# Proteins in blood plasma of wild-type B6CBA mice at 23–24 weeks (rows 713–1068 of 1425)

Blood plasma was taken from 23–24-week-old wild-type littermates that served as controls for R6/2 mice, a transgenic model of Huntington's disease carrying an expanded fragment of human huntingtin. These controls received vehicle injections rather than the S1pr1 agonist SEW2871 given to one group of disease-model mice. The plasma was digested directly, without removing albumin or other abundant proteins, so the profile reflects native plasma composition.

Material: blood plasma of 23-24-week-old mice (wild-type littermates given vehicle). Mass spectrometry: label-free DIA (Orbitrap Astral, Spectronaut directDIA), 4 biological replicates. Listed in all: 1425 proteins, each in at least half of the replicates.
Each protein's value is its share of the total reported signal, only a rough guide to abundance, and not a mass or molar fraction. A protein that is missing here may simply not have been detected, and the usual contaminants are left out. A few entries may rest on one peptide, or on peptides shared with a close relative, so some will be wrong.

rank	symbol	protein_id	protein_name	share (ppm)	found_in
713	Calr	P14211	Calreticulin	9.8	4/4
714	Ihh	P97812	Indian hedgehog protein	9.7	4/4
715	Tagln2	Q9WVA4	Transgelin-2	9.7	4/4
716	Hsp90ab1	P11499	Heat shock protein HSP 90-beta	9.7	4/4
717	Reg1	P43137	Lithostathine-1	9.6	4/4
718	Lamp1	P11438	Lysosome-associated membrane glycoprotein 1	9.6	4/4
719	Psmb9	P28076	Proteasome subunit beta type-9	9.5	4/4
720	Pitpna	P53810	Phosphatidylinositol transfer protein alpha isoform	9.4	4/4
721	Ces3a	Q63880	Carboxylesterase 3A	9.4	4/4
722	Gm2a	Q60648	Ganglioside GM2 activator	9.3	4/4
723	Sord	Q64442	Sorbitol dehydrogenase	9.3	4/4
724	Clec4f	P70194	C-type lectin domain family 4 member F	9.3	4/4
725	Alad	P10518	Delta-aminolevulinic acid dehydratase	9.3	4/4
726	Arhgdia	Q99PT1	Rho GDP-dissociation inhibitor 1	9.3	4/4
727	Hspa4	Q3U2G2	Heat shock 70 kDa protein 4	9.2	4/4
728	Nptn	P97300	Neuroplastin	9.2	3/4
729	Col3a1	P08121	Collagen alpha-1(III) chain	9.2	4/4
730	B4galnt1	Q09200	Beta-1,4 N-acetylgalactosaminyltransferase 1	9.2	4/4
731	Arsg	Q3TYD4	Arylsulfatase G	9.2	4/4
732	Ighv5-9-1	A0A0A6YVS4	Immunoglobulin heavy variable 5-9-1	9.2	4/4
733	Skp1	Q9WTX5	S-phase kinase-associated protein 1	9.1	3/4
734	Igkv4-61	A0A075B5M2	Immunoglobulin kappa chain variable 4-61	9.1	4/4
735	Klk1	P15947	Kallikrein-1	9	4/4
736	Dcn	P28654	Decorin	9	4/4
737	Angptl6	Q8R0Z6	Angiopoietin-related protein 6	9	4/4
738	Siae	P70665	Sialate O-acetylesterase	8.9	4/4
739	Igkv4-62	A0A0G2JDW9	Immunoglobulin kappa variable 4-62	8.9	3/4
740	P01637	P01637	Ig kappa chain V-V region T1	8.9	4/4
741	Ddt	O35215	D-dopachrome decarboxylase	8.9	4/4
742	Pmel	Q60696	Melanocyte protein PMEL	8.9	4/4
743	Mrc1	Q61830	Macrophage mannose receptor 1	8.9	4/4
744	Pgls	Q9CQ60	6-phosphogluconolactonase	8.8	4/4
745	Reln	Q60841	Reelin	8.8	4/4
746	Gstp1	P19157	Glutathione S-transferase P 1	8.8	4/4
747	P01746	P01746	Ig heavy chain V region 93G7	8.8	4/4
748	Igkv5-37	A0A140T8N4	Immunoglobulin kappa variable 5-37	8.8	4/4
749	Msn	P26041	Moesin	8.8	4/4
750	Tppp3	Q9CRB6	Tubulin polymerization-promoting protein family member 3	8.7	4/4
751	Serpinb1a	Q9D154	Leukocyte elastase inhibitor A	8.7	4/4
752	Ighv3-6	P18531	Ig heavy chain V region 3-6	8.7	3/4
753	Ywhag	P61982	14-3-3 protein gamma	8.6	4/4
754	Ighv3-4	A0A0A6YXF1	Immunoglobulin heavy variable V3-4	8.6	4/4
755	Itgb2	P11835	Integrin beta-2	8.6	4/4
756	Lta4h	P24527	Leukotriene A-4 hydrolase	8.6	4/4
757	Rnase4	Q9JJH1	Ribonuclease 4	8.5	4/4
758	Ide	Q9JHR7	Insulin-degrading enzyme	8.5	4/4
759	Cmpk1	Q9DBP5	UMP-CMP kinase	8.5	4/4
760	Csrp1	P97315	Cysteine and glycine-rich protein 1	8.5	4/4
761	Dag1	Q62165	Dystroglycan 1	8.5	4/4
762	Bglap3/Bglap/Bglap2	P54615	Osteocalcin-related protein	8.4	4/4
763	Ighv2-7	A0A075B5Q8	Immunoglobulin heavy variable 2-7	8.4	3/4
764	Cpne6	Q9Z140	Copine-6	8.4	4/4
765	Pxk	Q8BX57	PX domain-containing protein kinase-like protein	8.3	4/4
766	C4a	A0AAQ4VMX2	Complement C4-A	8.3	2/4
767	Zg16	Q8K0C5	Zymogen granule membrane protein 16	8.3	4/4
768	Itga2	Q62469	Integrin alpha-2	8.3	4/4
769	Cd55/Cd55b	Q61475	Complement decay-accelerating factor, GPI-anchored	8.3	4/4
770	Acat2	Q8CAY6	Acetyl-CoA acetyltransferase, cytosolic	8.3	4/4
771	Lman2	Q9DBH5	Vesicular integral-membrane protein VIP36	8.3	4/4
772	Col1a1	P11087	Collagen alpha-1(I) chain	8.2	4/4
773	Pdcd6	P12815	Programmed cell death protein 6	8.2	4/4
774	Ces1d	Q8VCT4	Carboxylesterase 1D	8.2	4/4
775	Igf1	P05017	Insulin-like growth factor 1	8.2	4/4
776	Spint1	Q9R097	Kunitz-type protease inhibitor 1	8.2	4/4
777	Qdpr	Q8BVI4	Dihydropteridine reductase	8.2	4/4
778	Fstl1	Q62356	Follistatin-related protein 1	8.1	4/4
779	Igf2r	Q07113	Cation-independent mannose-6-phosphate receptor	8.1	4/4
780	Sema4b	Q62179	Semaphorin-4B	8	4/4
781	Ext1	P97464	Exostosin-1	8	4/4
782	Pdia3	P27773	Protein disulfide-isomerase A3	8	4/4
783	Vim	P20152	Vimentin	8	4/4
784	Il6st	Q00560	Interleukin-6 receptor subunit beta	8	4/4
785	Capn1	O35350	Calpain-1 catalytic subunit	8	4/4
786	Chia	Q91XA9	Acidic mammalian chitinase	8	4/4
787	Npl	Q9DCJ9	N-acetylneuraminate lyase	7.9	4/4
788	Mthfd1	Q922D8	C-1-tetrahydrofolate synthase, cytoplasmic	7.9	4/4
789	Podxl	Q9R0M4	Podocalyxin	7.9	4/4
790	Tubb4b	P68372	Tubulin beta-4B chain	7.9	4/4
791	Pdxk	Q8K183	Pyridoxal kinase	7.9	4/4
792	Psph	Q99LS3	Phosphoserine phosphatase	7.9	3/4
793	Pycard	Q9EPB4	Apoptosis-associated speck-like protein containing a CARD	7.9	4/4
794	Adh1	P00329	Alcohol dehydrogenase 1	7.9	4/4
795	Igkv2-112	P01627	Immunoglobulin kappa variable 2-112	7.8	4/4
796	Tmprss11e	Q5S248	Transmembrane protease serine 11E	7.8	4/4
797	Ptpa	P58389	Serine/threonine-protein phosphatase 2A activator	7.8	4/4
798	Chga	P26339	Chromogranin-A	7.7	4/4
799	Sftpb	P50405	Pulmonary surfactant-associated protein B	7.7	4/4
800	Dcps	Q9DAR7	m7GpppX diphosphatase	7.7	4/4
801	S100a4	P07091	Protein S100-A4	7.7	4/4
802	Hyal1	Q91ZJ9	Hyaluronidase-1	7.6	4/4
803	Pcdh12	O55134	Protocadherin-12	7.6	4/4
804	Spink1	P09036	Serine protease inhibitor Kazal-type 1	7.5	4/4
805	Eef2	P58252	Elongation factor 2	7.5	4/4
806	Coro1a	O89053	Coronin-1A	7.5	4/4
807	Aspdh	Q9DCQ2	Aspartate dehydrogenase domain-containing protein	7.5	3/4
808	Ube2v2	Q9D2M8	Ubiquitin-conjugating enzyme E2 variant 2	7.5	4/4
809	H6pd	Q8CFX1	GDH/6PGL endoplasmic bifunctional protein	7.5	4/4
810	Spta1	P08032	Spectrin alpha chain, erythrocytic 1	7.5	4/4
811	Qsox2	Q3TMX7	Sulfhydryl oxidase 2	7.4	3/4
812	Scgb2b2	Q6UGQ3	Secretoglobin family 2B member 2	7.4	4/4
813	Chil3	O35744	Chitinase-like protein 3	7.4	4/4
814	Dpysl2	O08553	Dihydropyrimidinase-related protein 2	7.4	4/4
815	Fah	P35505	Fumarylacetoacetase	7.4	4/4
816	Nutf2	P61971	Nuclear transport factor 2	7.4	4/4
817	Nans	Q99J77	N-acetylneuraminate-9-phosphate synthase	7.4	3/4
818	Ahcy	P50247	Adenosylhomocysteinase	7.4	4/4
819	Nid1	P10493	Nidogen-1	7.4	4/4
820	Dstn	Q9R0P5	Destrin	7.4	4/4
821	Ext2	P70428	Exostosin-2	7.3	4/4
822	Cotl1	Q9CQI6	Coactosin-like protein	7.3	4/4
823	Igkv3-9	A0A140T8P4	Immunoglobulin kappa variable 3-9	7.3	4/4
824	Ighv3-3	A0A075B5S4	Immunoglobulin heavy variable V3-3	7.3	4/4
825	Cntn4	Q69Z26	Contactin-4	7.2	2/4
826	Cyb5a	P56395	Cytochrome b5	7.2	4/4
827	Ppm1a	P49443	Protein phosphatase 1A	7.2	4/4
828	Atf6	F6VAN0	Cyclic AMP-dependent transcription factor ATF-6 alpha	7.2	4/4
829	Hnrnpa2b1	O88569	Heterogeneous nuclear ribonucleoproteins A2/B1	7.2	4/4
830	Serpinb6	Q60854	Serpin B6	7.1	4/4
831	Cela3b	Q9CQ52	Chymotrypsin-like elastase family member 3B	7.1	4/4
832	P01756	P01756	Ig heavy chain V region MOPC 104E	7.1	3/4
833	Tpt1	P63028	Translationally-controlled tumor protein	7.1	4/4
834	Manba	Q8K2I4	Beta-mannosidase	7.1	4/4
835	Srsf3	P84104	Serine/arginine-rich splicing factor 3	7.1	4/4
836	Fcgrt	Q61559	IgG receptor FcRn large subunit p51	7	3/4
837	Hspa1b/Hspa1a	P17879	Heat shock 70 kDa protein 1B	6.9	4/4
838	Ly6e	Q64253	Lymphocyte antigen 6E	6.9	4/4
839	Dpp4	P28843	Dipeptidyl peptidase 4	6.9	4/4
840	Rprd1b	Q9CSU0	Regulation of nuclear pre-mRNA domain-containing protein 1B	6.9	4/4
841	Psme2	P97372	Proteasome activator complex subunit 2	6.9	4/4
842	Mmrn1	B2RPV6	Multimerin-1	6.9	4/4
843	Sh3bgrl3	Q91VW3	SH3 domain-binding glutamic acid-rich-like protein 3	6.9	4/4
844	Lipo2	D3YY49	Lipase	6.8	4/4
845	Actr3	Q99JY9	Actin-related protein 3	6.8	4/4
846	Capza2	P47754	F-actin-capping protein subunit alpha-2	6.7	4/4
847	B4galt1	P15535	Beta-1,4-galactosyltransferase 1	6.7	4/4
848	Pon3	Q62087	Serum paraoxonase/lactonase 3	6.7	4/4
849	Otub1	Q7TQI3	Ubiquitin thioesterase OTUB1	6.7	4/4
850	P01741	P01741	Ig heavy chain V region	6.6	3/4
851	Msln	Q61468	Mesothelin	6.6	4/4
852	Ehd2	Q8BH64	EH domain-containing protein 2	6.6	3/4
853	Ranbp1	P34022	Ran-specific GTPase-activating protein	6.6	4/4
854	Asl	Q91YI0	Argininosuccinate lyase	6.5	4/4
855	Sucla2	Q9Z2I9	Succinate--CoA ligase [ADP-forming] subunit beta, mitochondrial	6.5	4/4
856	Col6a3	A0A087WS16	Collagen, type VI, alpha 3	6.5	4/4
857	Ptprd	Q64487	Receptor-type tyrosine-protein phosphatase delta	6.5	4/4
858	Ang	P21570	Angiogenin	6.4	4/4
859	Capza1	P47753	F-actin-capping protein subunit alpha-1	6.4	4/4
860	Cdh13	Q9WTR5	Cadherin-13	6.4	4/4
861	Asah2	Q9JHE3	Neutral ceramidase	6.4	4/4
862	Ostf1	Q62422	Osteoclast-stimulating factor 1	6.4	4/4
863	Notch2	O35516	Neurogenic locus notch homolog protein 2	6.3	4/4
864	Hexb	P20060	Beta-hexosaminidase subunit beta	6.3	4/4
865	Pnliprp1	Q5BKQ4	Inactive pancreatic lipase-related protein 1	6.3	4/4
866	Col11a2	Q64739	Collagen alpha-2(XI) chain	6.3	4/4
867	Sar1b	Q9CQC9	Small COPII coat GTPase SAR1B	6.3	4/4
868	Ckb	Q04447	Creatine kinase B-type	6.3	4/4
869	Cops4	O88544	COP9 signalosome complex subunit 4	6.2	4/4
870	Tmprss11b	Q14C59	Transmembrane protease serine 11B-like protein	6.2	4/4
871	Plxdc1	Q91ZV7	Plexin domain-containing protein 1	6.2	4/4
872	Adamts13	Q769J6	A disintegrin and metalloproteinase with thrombospondin motifs 13	6.2	4/4
873	Epb41	A2A839	Protein 4.1	6.2	4/4
874	H4c1	P62806	Histone H4	6.2	4/4
875	Ppa1	Q9D819	Inorganic pyrophosphatase	6.2	4/4
876	F8	Q06194	Coagulation factor VIII	6.2	4/4
877	Bmp3	Q8BHE5	Bone morphogenetic protein 3	6.2	3/4
878	Actr2	P61161	Actin-related protein 2	6.1	4/4
879	Nrcam	Q810U4	Neuronal cell adhesion molecule	6.1	3/4
880	Fn3krp	Q8K274	Ketosamine-3-kinase	6.1	4/4
881	Vcp	Q01853	Transitional endoplasmic reticulum ATPase	6.1	4/4
882	Lman1	Q9D0F3	Protein ERGIC-53	6.1	4/4
883	Gstt1	Q64471	Glutathione S-transferase theta-1	6.1	4/4
884	Pygb	Q8CI94	Glycogen phosphorylase, brain form	6.1	4/4
885	Hdhd2	Q3UGR5	Haloacid dehalogenase-like hydrolase domain-containing protein 2	6.1	3/4
886	Ighv2-9	A0A075B5Q5	Immunoglobulin heavy variable 2-9	6	4/4
887	Calm4	Q9JM83	Calmodulin-4	6	4/4
888	Npc2	Q9Z0J0	NPC intracellular cholesterol transporter 2	6	4/4
889	Sri	Q6P069	Sorcin	6	4/4
890	Aldh9a1	Q9JLJ2	4-trimethylaminobutyraldehyde dehydrogenase	6	4/4
891	Cth	Q8VCN5	Cystathionine gamma-lyase	6	4/4
892	Lep	P41160	Leptin	6	4/4
893	Stip1	Q60864	Stress-induced-phosphoprotein 1	6	4/4
894	Pea15	Q62048	Astrocytic phosphoprotein PEA-15	5.9	3/4
895	Sparc	P07214	SPARC	5.9	4/4
896	Rap1b	Q99JI6	Ras-related protein Rap-1b	5.9	4/4
897	Akr1e2	Q9DCT1	1,5-anhydro-D-fructose reductase	5.9	4/4
898	Tsku	Q8CBR6	Tsukushi	5.9	4/4
899	Capzb	P47757	F-actin-capping protein subunit beta	5.9	4/4
900	Nsmce3	Q9CPR8	Non-structural maintenance of chromosomes element 3 homolog	5.9	4/4
901	Eif5	P59325	Eukaryotic translation initiation factor 5	5.8	3/4
902	Kdr	P35918	Vascular endothelial growth factor receptor 2	5.8	4/4
903	Adk	P55264	Adenosine kinase	5.8	4/4
904	Pafah1b2	Q61206	Platelet-activating factor acetylhydrolase IB subunit alpha2	5.8	4/4
905	Nqo2	Q9JI75	Ribosyldihydronicotinamide dehydrogenase [quinone]	5.8	4/4
906	Gclm	O09172	Glutamate--cysteine ligase regulatory subunit	5.8	4/4
907	Ctsc	P97821	Dipeptidyl peptidase 1	5.8	4/4
908	Timp2	P25785	Metalloproteinase inhibitor 2	5.8	4/4
909	Arhgdib	Q61599	Rho GDP-dissociation inhibitor 2	5.8	4/4
910	Aco2	Q99KI0	Aconitate hydratase, mitochondrial	5.7	4/4
911	Naxd	Q9CZ42	ATP-dependent (S)-NAD(P)H-hydrate dehydratase	5.7	3/4
912	Mdh2	P08249	Malate dehydrogenase, mitochondrial	5.7	4/4
913	Cilp	A0A0R4J0F8	Cartilage intermediate layer protein 1	5.7	4/4
914	Aqp1	Q02013	Aquaporin-1	5.7	4/4
915	Creg1	O88668	Protein CREG1	5.7	4/4
916	Q91V76	Q91V76	Ester hydrolase C11orf54 homolog	5.7	4/4
917	Bmp1	P98063	Bone morphogenetic protein 1	5.7	4/4
918	Ube2l3	P68037	Ubiquitin-conjugating enzyme E2 L3	5.7	4/4
919	Ptges3	Q9R0Q7	Prostaglandin E synthase 3	5.6	3/4
920	Igfbp2	P47877	Insulin-like growth factor-binding protein 2	5.6	4/4
921	Sirpa	P97797	Tyrosine-protein phosphatase non-receptor type substrate 1	5.6	4/4
922	Vat1	Q62465	Synaptic vesicle membrane protein VAT-1 homolog	5.6	4/4
923	Flna	Q8BTM8	Filamin-A	5.6	4/4
924	Lgals3bp	Q07797	Galectin-3-binding protein	5.6	4/4
925	Ptprf	A2A8L5	Receptor-type tyrosine-protein phosphatase F	5.6	4/4
926	Ctla2a	P12399	Protein CTLA-2-alpha	5.5	4/4
927	Enpp5	Q9EQG7	Ectonucleotide pyrophosphatase/phosphodiesterase family member 5	5.5	4/4
928	Ighv1-39	A0A075B5V5	Immunoglobulin heavy variable 1-39	5.5	4/4
929	Gstz1	Q9WVL0	Maleylacetoacetate isomerase	5.5	4/4
930	Tpm3	D3Z6I8	Tropomyosin 3, gamma	5.5	4/4
931	Gltpd2	Q8K0R6	Glycolipid transfer protein domain-containing protein 2	5.5	4/4
932	Sptb	Q3UGX2	Spectrin beta chain	5.5	4/4
933	Cap1	P40124	Adenylyl cyclase-associated protein 1	5.5	4/4
934	Col12a1	Q60847	Collagen alpha-1(XII) chain	5.5	4/4
935	Blvra	Q9CY64	Biliverdin reductase A	5.4	4/4
936	Rab11b	P46638	Ras-related protein Rab-11B	5.4	4/4
937	Ndrg1	Q62433	Protein NDRG1	5.4	3/4
938	P01626	P01626	Ig kappa chain V-II region MOPC 167	5.4	3/4
939	Ola1	Q9CZ30	Obg-like ATPase 1	5.4	4/4
940	Ahnak	E9Q616	AHNAK nucleoprotein	5.4	4/4
941	Enpp7	Q3TIW9	Ectonucleotide pyrophosphatase/phosphodiesterase family member 7	5.3	3/4
942	Cfl2	P45591	Cofilin-2	5.3	4/4
943	Cx3cl1	O35188	Fractalkine	5.3	3/4
944	Scgb1b2	O35176	ABPA2	5.3	4/4
945	Arf3/Arf1	P61205	ADP-ribosylation factor 3	5.3	4/4
946	Myoc	O70624	Myocilin	5.3	3/4
947	Tmem168	Q91VX9	Transmembrane protein 168	5.3	4/4
948	Mtpn	P62774	Myotrophin	5.3	3/4
949	Ppp1r7	Q3UM45	Protein phosphatase 1 regulatory subunit 7	5.3	3/4
950	IGHE	P06336	Immunoglobulin heavy constant epsilon	5.3	4/4
951	Grhpr	Q91Z53	Glyoxylate reductase/hydroxypyruvate reductase	5.3	4/4
952	Tpm1	E9Q453	Tropomyosin 1, alpha	5.3	4/4
953	Xpo7	Q9EPK7	Exportin-7	5.2	3/4
954	Scg3	P47867	Secretogranin-3	5.2	4/4
955	Dmkn	Q6P253	Dermokine	5.2	4/4
956	Ptms	Q9D0J8	Parathymosin	5.2	4/4
957	Snx5	Q9D8U8	Sorting nexin-5	5.2	4/4
958	Acp5	Q05117	Tartrate-resistant acid phosphatase type 5	5.2	3/4
959	Spr	Q64105	Sepiapterin reductase	5.2	4/4
960	Cand1	Q6ZQ38	Cullin-associated NEDD8-dissociated protein 1	5.2	4/4
961	Pygl	Q9ET01	Glycogen phosphorylase, liver form	5.1	4/4
962	Anxa1	P10107	Annexin A1	5.1	4/4
963	Lcn2	P11672	Neutrophil gelatinase-associated lipocalin	5.1	3/4
964	Adsl	P54822	Adenylosuccinate lyase	5.1	4/4
965	Arg1	Q61176	Arginase-1	5.1	4/4
966	Rhoa	Q9QUI0	Transforming protein RhoA	5	4/4
967	Traj48	A0A0G2JG88	T cell receptor alpha joining 48	5	3/4
968	Cygb	Q9CX80	Cytoglobin	5	4/4
969	G6pdx	Q00612	Glucose-6-phosphate 1-dehydrogenase X	5	4/4
970	Abhd14b	Q8VCR7	Putative protein-lysine deacylase ABHD14B	5	3/4
971	Psmc1	P62192	26S proteasome regulatory subunit 4	5	4/4
972	Pdcd6ip	Q9WU78	Programmed cell death 6-interacting protein	5	3/4
973	Cse1l	Q9ERK4	Exportin-2	4.9	4/4
974	Ahsa1	Q8BK64	Activator of 90 kDa heat shock protein ATPase homolog 1	4.9	4/4
975	Tubb1	A2AQ07	Tubulin beta-1 chain	4.9	3/4
976	Hmgb1	P63158	High mobility group protein B1	4.9	4/4
977	Cytl1	A1E5L0	Cytokine-like 1	4.8	3/4
978	Gclc	P97494	Glutamate--cysteine ligase catalytic subunit	4.8	4/4
979	Scrn3	Q3TMH2	Secernin-3	4.8	4/4
980	Golm1	Q91XA2	Golgi membrane protein 1	4.8	4/4
981	Mup14	B8JI96	Major urinary protein 14	4.8	4/4
982	Hepacam2	Q4VAH7	HEPACAM family member 2	4.8	4/4
983	Arf4	P61750	ADP-ribosylation factor 4	4.7	3/4
984	Ywhab	Q9CQV8	14-3-3 protein beta/alpha	4.7	4/4
985	Ogn	Q62000	Mimecan	4.7	4/4
986	Oaf	Q8QZR4	Out at first protein homolog	4.7	4/4
987	Aco1	P28271	Cytoplasmic aconitate hydratase	4.7	4/4
988	Aacs	Q9D2R0	Acetoacetyl-CoA synthetase	4.7	3/4
989	Pcolce	Q61398	Procollagen C-endopeptidase enhancer 1	4.7	4/4
990	Cstdc6	L7N257	Cystatin domain containing 6	4.7	2/4
991	Pfkm	P47857	ATP-dependent 6-phosphofructokinase, muscle type	4.7	3/4
992	Kpnb1	P70168	Importin subunit beta-1	4.7	4/4
993	Pmm2	Q9Z2M7	Phosphomannomutase 2	4.7	4/4
994	Naprt	Q8CC86	Nicotinate phosphoribosyltransferase	4.6	3/4
995	Carhsp1	Q9CR86	Calcium-regulated heat stable protein 1	4.6	4/4
996	Sele	Q00690	E-selectin	4.6	4/4
997	Cd163	Q2VLH6	Scavenger receptor cysteine-rich type 1 protein M130	4.6	4/4
998	Myl6	Q60605	Myosin light polypeptide 6	4.6	3/4
999	Dkk3	Q9QUN9	Dickkopf-related protein 3	4.6	4/4
1000	Guca2b	O09051	Guanylate cyclase activator 2B	4.6	3/4
1001	Capg	P24452	Macrophage-capping protein	4.6	4/4
1002	Ppp1cb	P62141	Serine/threonine-protein phosphatase PP1-beta catalytic subunit	4.6	3/4
1003	Usp5	P56399	Ubiquitin carboxyl-terminal hydrolase 5	4.5	4/4
1004	Glrx	Q9QUH0	Glutaredoxin-1	4.5	4/4
1005	Anxa5	P48036	Annexin A5	4.5	3/4
1006	Serpinb5	P70124	Serpin B5	4.5	4/4
1007	Uros	P51163	Uroporphyrinogen-III synthase	4.5	4/4
1008	Scgb2b24	Q7M747	Secretoglobin family 2B member 24	4.5	3/4
1009	Lyz1	P17897	Lysozyme C-1	4.5	3/4
1010	Akr1a1	Q9JII6	Aldo-keto reductase family 1 member A1	4.5	4/4
1011	Nt5e	Q61503	5'-nucleotidase	4.4	4/4
1012	Camp	P51437	Cathelicidin antimicrobial peptide	4.4	3/4
1013	Txnl1	Q8CDN6	Thioredoxin-like protein 1	4.4	4/4
1014	Phpt1	Q9DAK9	14 kDa phosphohistidine phosphatase	4.4	4/4
1015	Dnase1	P49183	Deoxyribonuclease-1	4.4	3/4
1016	Hexa	P29416	Beta-hexosaminidase subunit alpha	4.4	4/4
1017	Snca	O55042	Alpha-synuclein	4.3	4/4
1018	Mapre1	Q61166	Microtubule-associated protein RP/EB family member 1	4.3	3/4
1019	Anxa2	P07356	Annexin A2	4.3	4/4
1020	Arpc3	Q9JM76	Actin-related protein 2/3 complex subunit 3	4.3	4/4
1021	Ephx2	P34914	Bifunctional epoxide hydrolase 2	4.3	4/4
1022	Acadl	P51174	Long-chain specific acyl-CoA dehydrogenase, mitochondrial	4.3	3/4
1023	Igkv1-99	F6XWB2	Immunoglobulin kappa variable 1-99	4.3	4/4
1024	Stab1	Q8R4Y4	Stabilin-1	4.3	4/4
1025	Serpina11	E9QK54	Serine (or cysteine) peptidase inhibitor, clade A (alpha-1 antiproteinase, antitrypsin), member 11	4.2	4/4
1026	Fhl1	P97447	Four and a half LIM domains protein 1	4.2	4/4
1027	Fdps	Q920E5	Farnesyl pyrophosphate synthase	4.2	4/4
1028	Rbm3	O89086	RNA-binding protein 3	4.2	2/4
1029	Arpc1b	Q9WV32	Actin-related protein 2/3 complex subunit 1B	4.2	4/4
1030	Hyou1	Q9JKR6	Hypoxia up-regulated protein 1	4.2	4/4
1031	Phgdh	Q61753	D-3-phosphoglycerate dehydrogenase	4.2	4/4
1032	S100a8	P27005	Protein S100-A8	4.2	3/4
1033	Cilp2	D3Z7H8	Cartilage intermediate layer protein 2	4.2	4/4
1034	Acly	Q91V92	ATP-citrate synthase	4.1	4/4
1035	Psmd13	Q9WVJ2	26S proteasome non-ATPase regulatory subunit 13	4.1	3/4
1036	Gbe1	Q9D6Y9	1,4-alpha-glucan-branching enzyme	4.1	3/4
1037	Pam	P97467	Peptidyl-glycine alpha-amidating monooxygenase	4.1	4/4
1038	Sumo2/Sumo3	P61957	Small ubiquitin-related modifier 2	4.1	4/4
1039	Lamb1	P02469	Laminin subunit beta-1	4.1	4/4
1040	Itga5	P11688	Integrin alpha-5	4.1	3/4
1041	Nectin1	Q9JKF6	Nectin-1	4	4/4
1042	Pkhd1l1	Q80ZA4	Fibrocystin-L	4	4/4
1043	Urod	P70697	Uroporphyrinogen decarboxylase	4	2/4
1044	Arpc2	Q9CVB6	Actin-related protein 2/3 complex subunit 2	4	3/4
1045	Cdc42	P60766	Cell division control protein 42 homolog	4	4/4
1046	Adss1	P28650	Adenylosuccinate synthetase isozyme 1	4	3/4
1047	Tln1	P26039	Talin-1	4	4/4
1048	Nt5c	Q9JM14	5'(3')-deoxyribonucleotidase, cytosolic type	3.9	4/4
1049	Nedd8	P29595	Ubiquitin-like protein NEDD8	3.9	3/4
1050	Cdh2	P15116	Cadherin-2	3.9	4/4
1051	Ces2c	Q91WG0	Acylcarnitine hydrolase	3.9	4/4
1052	Col6a1	Q04857	Collagen alpha-1(VI) chain	3.9	4/4
1053	Actn4	P57780	Alpha-actinin-4	3.9	4/4
1054	Pabpc1	P29341	Polyadenylate-binding protein 1	3.8	3/4
1055	Clca3a1	Q9QX15	Calcium-activated chloride channel regulator 3A-1	3.8	4/4
1056	Hmbs	P22907	Porphobilinogen deaminase	3.8	4/4
1057	Ighv1-49	A0A075B5V9	Immunoglobulin heavy variable 1-49	3.8	4/4
1058	Cndp2	Q9D1A2	Cytosolic non-specific dipeptidase	3.7	4/4
1059	Ptprk	P35822	Receptor-type tyrosine-protein phosphatase kappa	3.7	4/4
1060	Acy1	Q99JW2	Aminoacylase-1	3.7	4/4
1061	Ppp2r1a	Q76MZ3	Serine/threonine-protein phosphatase 2A 65 kDa regulatory subunit A alpha isoform	3.7	4/4
1062	Apeh	Q8R146	Acylamino-acid-releasing enzyme	3.7	4/4
1063	Hbq1b	Q3U0A6	Globin d1	3.7	4/4
1064	Fh	P97807	Fumarate hydratase, mitochondrial	3.7	4/4
1065	Mki67	E9PVX6	Proliferation marker protein Ki-67	3.7	4/4
1066	Txndc5	Q91W90	Thioredoxin domain-containing protein 5	3.7	4/4
1067	Mpo	P11247	Myeloperoxidase	3.7	3/4
1068	Hprt1	P00493	Hypoxanthine-guanine phosphoribosyltransferase	3.7	3/4